**I79_012278 (Putative RNA-binding protein 3), Cricetulus griseus**

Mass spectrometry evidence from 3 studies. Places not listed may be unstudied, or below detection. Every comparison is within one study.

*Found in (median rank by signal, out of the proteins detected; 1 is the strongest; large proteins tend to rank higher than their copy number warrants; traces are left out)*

  CHO-K1GS cells | rank 2700 of 4700 (1 study)
  CHO-K1 cells | rank 2800 of 5000 (2 studies, 2600 to 3000)

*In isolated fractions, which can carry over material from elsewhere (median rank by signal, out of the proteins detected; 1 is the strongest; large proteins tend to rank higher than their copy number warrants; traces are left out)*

  CHO cells, subcellular fractions pooled | rank 960 of 4600 (1 study)

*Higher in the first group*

  monoclonal antibody-producing CHO-K1 cells grown in serum-free suspension culture | temperature shift to 31 °C (24 h after shift) vs 37 °C control | 1.9× (n=3)

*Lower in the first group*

  Chinese hamster ovary CHO-K1 cells | ArtB subunit (7.25 µg/ml, 4 h) vs buffer | 1.5× (n=4)